# Proteins of Arabidopsis thaliana Col-0 rosette leaves under control growth conditions (rows 1–189 of 1514)

Rosette leaves were harvested from wild-type Col-0 Arabidopsis after 42 days of growth at low light (50 µmol/m²/s) on a 12 h day, with 22 °C days and 18 °C nights. Sampling took place 3 h into the light period. These plants served as the unstressed wild-type reference in a study of combined chilling and high-light stress.

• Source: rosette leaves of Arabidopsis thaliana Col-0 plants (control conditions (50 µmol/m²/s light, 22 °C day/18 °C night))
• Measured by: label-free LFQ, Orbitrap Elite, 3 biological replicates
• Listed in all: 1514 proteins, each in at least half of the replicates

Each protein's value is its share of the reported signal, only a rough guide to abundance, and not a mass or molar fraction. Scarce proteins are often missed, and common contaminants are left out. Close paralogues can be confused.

gene	name	amount (%)
RCA	Ribulose bisphosphate carboxylase/oxygenase activase, chloroplastic	8
rbcL	Ribulose bisphosphate carboxylase large chain	7.5
PSBO1	Oxygen-evolving enhancer protein 1-1, chloroplastic	3.4
PSBP1	Oxygen-evolving enhancer protein 2-1, chloroplastic	2.9
RBCS-1A	Ribulose bisphosphate carboxylase small subunit 1A, chloroplastic	2.8
atpB	ATP synthase subunit beta, chloroplastic	2.6
RBCS-2B/RBCS-3B	Ribulose bisphosphate carboxylase small subunit 2B, chloroplastic	2.5
PGK1	Phosphoglycerate kinase 1, chloroplastic	2.4
GAPB	Glyceraldehyde-3-phosphate dehydrogenase GAPB, chloroplastic	2.2
psaC	Photosystem I iron-sulfur center	2
psaD1/PSAD2	Photosystem I reaction center subunit II-1, chloroplastic	1.9
PSBQ1	Oxygen-evolving enhancer protein 3-1, chloroplastic	1.9
PSBQ2	Oxygen-evolving enhancer protein 3-2, chloroplastic	1.8
GAPA1	Glyceraldehyde-3-phosphate dehydrogenase GAPA1, chloroplastic	1.6
PSAE2	Photosystem I reaction center subunit IV B, chloroplastic	1.2
BCA1	Beta carbonic anhydrase 1, chloroplastic	1.1
atpA	ATP synthase subunit alpha, chloroplastic	0.98
GAPC1	Glyceraldehyde-3-phosphate dehydrogenase GAPC1, cytosolic	0.94
FBA2	Fructose-bisphosphate aldolase 2, chloroplastic	0.92
DRT112	Plastocyanin major isoform, chloroplastic	0.91
CPN60B1	Chaperonin 60 subunit beta 1, chloroplastic	0.85
PSAE1	Photosystem I reaction center subunit IV A, chloroplastic	0.83
CYP20-3	Peptidyl-prolyl cis-trans isomerase CYP20-3, chloroplastic	0.81
TKL-1	Transketolase-1, chloroplastic	0.76
KIN2	Stress-induced protein KIN2	0.64
At1g13930	Nodulin-related protein 2	0.61
GAPA2	Glyceraldehyde-3-phosphate dehydrogenase GAPA2, chloroplastic	0.57
CPN60A1	Chaperonin 60 subunit alpha 1, chloroplastic	0.54
CSP41B	Chloroplast stem-loop binding protein of 41 kDa b, chloroplastic	0.53
GLN2	Glutamine synthetase, chloroplastic/mitochondrial	0.53
At4g23670	Polyketide cyclase/dehydrase and lipid transport superfamily protein	0.51
PSBO2	Oxygen-evolving enhancer protein 1-2, chloroplastic	0.5
RPL12C/RPL12A	Large ribosomal subunit protein bL12cx	0.49
GDCST	Aminomethyltransferase, mitochondrial	0.49
GLO1	Glycolate oxidase 1	0.45
ESM1	GDSL esterase/lipase ESM1	0.45
PSAN	Photosystem I reaction center subunit N, chloroplastic	0.44
RBG7	Glycine-rich RNA-binding protein 7	0.44
LFNR2	Ferredoxin--NADP reductase, leaf isozyme 2, chloroplastic	0.41
CPN20	20 kDa chaperonin, chloroplastic	0.4
LFNR1	Ferredoxin--NADP reductase, leaf isozyme 1, chloroplastic	0.4
COR15A	Protein COLD-REGULATED 15A, chloroplastic	0.36
CTIMC	Triosephosphate isomerase, cytosolic	0.36
atpE	ATP synthase epsilon chain, chloroplastic	0.35
ATPD	ATP synthase subunit delta, chloroplastic	0.34
PTAC16	Protein PLASTID TRANSCRIPTIONALLY ACTIVE 16, chloroplastic	0.34
At1g32060	Phosphoribulokinase, chloroplastic	0.34
TUFA	Elongation factor Tu, chloroplastic	0.33
SHM1	Serine hydroxymethyltransferase 1, mitochondrial	0.33
CP29B	RNA-binding protein CP29B, chloroplastic	0.33
At1g03680	Thioredoxin M1, chloroplastic	0.33
BCA2	Beta carbonic anhydrase 2, chloroplastic	0.33
At3g55800	Sedoheptulose-1,7-bisphosphatase, chloroplastic	0.32
GDH1	Glycine cleavage system H protein 1, mitochondrial	0.32
HSP70-6	Heat shock 70 kDa protein 6, chloroplastic	0.31
CP12-1	Calvin cycle protein CP12-1, chloroplastic	0.31
HSP70-1	Heat shock 70 kDa protein 1	0.31
TGG1	Myrosinase 1	0.3
LOS1	Elongation factor 2	0.29
At1g53240	Malate dehydrogenase 1, mitochondrial	0.29
petC	Cytochrome b6-f complex iron-sulfur subunit, chloroplastic	0.28
At5g08690/At5g08670/At5g08680	ATP synthase subunit beta-2, mitochondrial	0.26
MDH1	Malate dehydrogenase 1, cytoplasmic	0.24
PCAP1	Plasma membrane-associated cation-binding protein 1	0.21
LOX2	Lipoxygenase 2, chloroplastic	0.21
RPS1	Small ribosomal subunit protein bS1c	0.21
CLPC1	Chaperone protein ClpC1, chloroplastic	0.21
CYS1	Cysteine proteinase inhibitor 1	0.21
GLU1	Ferredoxin-dependent glutamate synthase 1, chloroplastic/mitochondrial	0.2
PRXIIE	Peroxiredoxin-2E, chloroplastic	0.2
FBA6	Fructose-bisphosphate aldolase 6, cytosolic	0.2
At2g37660	Uncharacterized protein At2g37660, chloroplastic	0.19
ACT2	Actin-2	0.19
TL17	Thylakoid lumenal 17.4 kDa protein, chloroplastic	0.19
COR15B	Protein COLD-REGULATED 15B, chloroplastic	0.18
CSP41A	Chloroplast stem-loop binding protein of 41 kDa a, chloroplastic	0.18
FBA5	Fructose-bisphosphate aldolase 5, cytosolic	0.18
GSTF8	Glutathione S-transferase F8, chloroplastic	0.18
FBA8	Fructose-bisphosphate aldolase 8, cytosolic	0.18
PSB27-1	Photosystem II repair protein PSB27-H1, chloroplastic	0.18
ATPC1	ATP synthase gamma chain 1, chloroplastic	0.18
PRXQ	Peroxiredoxin Q, chloroplastic	0.17
GSTF2/GSTF3	Glutathione S-transferase F2	0.17
GGAT1	Glutamate--glyoxylate aminotransferase 1	0.17
CYP38	Peptidyl-prolyl cis-trans isomerase CYP38, chloroplastic	0.17
MDAR5	Monodehydroascorbate reductase, chloroplastic/mitochondrial	0.17
RRF	Ribosome-recycling factor, chloroplastic	0.16
TRXM2	Thioredoxin M2, chloroplastic	0.16
At3g47070	LOCATED IN: thylakoid, chloroplast thylakoid membrane, chloroplast, chloroplast envelope	0.16
PETs	Polyprotein of EF-Ts, chloroplastic	0.16
ENO2	Bifunctional enolase 2/transcriptional activator	0.16
TUBA6	Tubulin alpha-6 chain	0.16
LPD1	Dihydrolipoyl dehydrogenase 1, mitochondrial	0.15
PMDH2	Malate dehydrogenase 2, peroxisomal	0.15
ACP4	Acyl carrier protein 4, chloroplastic	0.15
AOR	NADPH-dependent alkenal/one oxidoreductase, chloroplastic	0.15
LAP1	Leucine aminopeptidase 1	0.15
VHA-E1	V-type proton ATPase subunit E1	0.14
RPI3	Probable ribose-5-phosphate isomerase 3, chloroplastic	0.14
RBCS-1B	Ribulose bisphosphate carboxylase small subunit 1B, chloroplastic	0.14
LTP1	Non-specific lipid-transfer protein 1	0.14
At1g56190	Phosphoglycerate kinase 2, chloroplastic	0.14
RBG8	Glycine-rich RNA-binding protein 8	0.14
RPS3A	Small ribosomal subunit protein uS3z	0.14
CYP19-1	Peptidyl-prolyl cis-trans isomerase CYP19-1	0.13
MET1	Protein MET1, chloroplastic	0.13
GLDP1	Glycine dehydrogenase (decarboxylating) 1, mitochondrial	0.13
NIR1	Ferredoxin--nitrite reductase, chloroplastic	0.13
FBA1	Fructose-bisphosphate aldolase 1, chloroplastic	0.13
At5g06290	2-Cys peroxiredoxin BAS1-like, chloroplastic	0.13
PPA6	Soluble inorganic pyrophosphatase 6, chloroplastic	0.12
AT2G10940	Bifunctional inhibitor/lipid-transfer protein/seed storage 2S albumin superfamily protein	0.12
CYP18-4	Peptidyl-prolyl cis-trans isomerase CYP18-4	0.12
AT5G36790.3	Haloacid dehalogenase-like hydrolase (HAD) superfamily protein	0.12
PRF2	Profilin-2	0.12
TRX3	Thioredoxin H3	0.12
PME3	Pectinesterase/pectinesterase inhibitor 3	0.12
CDC48A	Cell division control protein 48 homolog A	0.12
At3g15360	Thioredoxin M4, chloroplastic	0.11
At1g09310	Protein of unknown function, DUF538	0.11
At3g26450	Polyketide cyclase/dehydrase and lipid transport superfamily protein	0.11
ALDH11A3	NADP-dependent glyceraldehyde-3-phosphate dehydrogenase	0.1
ADF3	Actin-depolymerizing factor 3	0.1
ADK1	Adenosine kinase 1	0.1
CCH	Copper transport protein CCH	0.1
PATL1	Patellin-1	0.1
RPE	Ribulose-5-phosphate-3-epimerase, chloroplastic	0.1
RAN1/RAN3/RAN2	GTP-binding nuclear protein Ran-1	0.1
RGGC	RGG repeats nuclear RNA binding protein C	0.1
RD21A	Cysteine proteinase RD21A	0.1
HEMC	Porphobilinogen deaminase, chloroplastic	0.1
MP3	Probable steroid-binding protein 3	0.099
At3g52300	ATP synthase subunit d, mitochondrial	0.098
ANN1	Annexin D1	0.098
RPL21	Large ribosomal subunit protein bL21c	0.097
RPL30C/RPL30A	Large ribosomal subunit protein eL30x	0.096
AT5G62700.1	tubulin beta chain 3	0.094
PRXIIF	Peroxiredoxin-2F, mitochondrial	0.093
RPL1	Large ribosomal subunit protein uL1c	0.092
MS1	5-methyltetrahydropteroyltriglutamate--homocysteine methyltransferase 1	0.092
CSD2	Superoxide dismutase [Cu-Zn] 2, chloroplastic	0.092
TGG2	Myrosinase 2	0.091
APS1	Glucose-1-phosphate adenylyltransferase small subunit, chloroplastic	0.091
CHLP	Geranylgeranyl diphosphate reductase, chloroplastic	0.091
PORB	Protochlorophyllide reductase B, chloroplastic	0.091
At5g19510	Elongation factor 1-beta 2	0.09
rpl14	Large ribosomal subunit protein uL14c	0.09
PGK3	Phosphoglycerate kinase 3, cytosolic	0.089
RUB2/RUB1	Ubiquitin-NEDD8-like protein RUB2	0.089
CPX1	Coproporphyrinogen-III oxidase 1, chloroplastic	0.089
CAT3	Catalase-3	0.088
ELF5A-2	Eukaryotic translation initiation factor 5A-2	0.088
RPS5B	Small ribosomal subunit protein uS7y	0.087
TIM	Triosephosphate isomerase, chloroplastic	0.087
PDH2	Pyruvate dehydrogenase E1 component subunit beta-1, mitochondrial	0.085
VHA-A	V-type proton ATPase catalytic subunit A	0.085
CAT2	Catalase-2	0.084
At3g02730	Thioredoxin F1, chloroplastic	0.083
HSP70-3	Heat shock 70 kDa protein 3	0.081
TL29	Thylakoid lumenal 29 kDa protein, chloroplastic	0.081
RIDA	Reactive Intermediate Deaminase A, chloroplastic	0.081
PSRP2	Small ribosomal subunit protein cS22	0.08
CP12-2	Calvin cycle protein CP12-2, chloroplastic	0.08
LIR1	Light-regulated protein 1, chloroplastic	0.08
At3g47520	Malate dehydrogenase, chloroplastic	0.08
At2g20420	Succinate--CoA ligase [ADP-forming] subunit beta, mitochondrial	0.079
PAP6	Plastid-lipid-associated protein 6, chloroplastic	0.079
At4g02530	Thylakoid lumenal 16.5 kDa protein, chloroplastic	0.077
At2g33210	Chaperonin CPN60-like 1, mitochondrial	0.077
PNSL5	Photosynthetic NDH subunit of lumenal location 5, chloroplastic	0.076
At2g21530	SMAD/FHA domain-containing protein	0.076
RPS14B/RPS14C	Small ribosomal subunit protein uS11y	0.076
APX1	L-ascorbate peroxidase 1, cytosolic	0.076
At2g23120	Late embryogenesis abundant protein, group 6	0.076
At5g58330	Malate dehydrogenase [NADP], chloroplastic	0.075
CICDH	Cytosolic isocitrate dehydrogenase [NADP]	0.075
STIC2	Nucleoid-associated protein At2g24020, chloroplastic	0.075
ENODL2	Early nodulin-like protein 2	0.073
DHAR1	Glutathione S-transferase DHAR1, mitochondrial	0.073
At5g02240	Uncharacterized protein At5g02240	0.073
OASB	Cysteine synthase, chloroplastic/chromoplastic	0.072
PPL1	PsbP-like protein 1, chloroplastic	0.072
BAS1	2-Cys peroxiredoxin BAS1, chloroplastic	0.072
RPL5	Large ribosomal subunit protein uL5c	0.07
PAP1	Probable plastid-lipid-associated protein 1, chloroplastic	0.069
CYP74A	Allene oxide synthase, chloroplastic	0.068
PDX11	Pyridoxal 5'-phosphate synthase subunit PDX1.1	0.067
AT1G07930	GTP binding Elongation factor Tu family protein	0.067
At1g22960	Pentatricopeptide repeat-containing protein At1g22960, mitochondrial	0.067

Rubisco, its activase and the oxygen-evolving enhancer proteins of photosystem II head the list, as expected for photosynthetic leaf tissue. Calvin cycle enzymes such as phosphoglycerate kinase, glyceraldehyde-3-phosphate dehydrogenase and transketolase, and photorespiratory enzymes such as glycolate oxidase and the glycine cleavage system, are also prominent.